Multiple inositol polyphosphate phosphatase 1 (B2R7D2) in Homo sapiens

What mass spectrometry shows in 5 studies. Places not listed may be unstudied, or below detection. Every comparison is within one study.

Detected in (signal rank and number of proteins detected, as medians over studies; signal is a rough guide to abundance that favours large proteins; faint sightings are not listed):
* coronary artery smooth muscle cells — no. 1500 of 3800 (1 study)
* T24 cells — no. 2000 of 5700 (1 study)
* gingival fibroblasts (Homo sapiens with Human alphaherpesvirus 1) — no. 3200 of 5200 (1 study)
* AML cells — no. 3500 of 5700 (1 study)
* craniopharyngioma — no. 3500 of 5300 (1 study)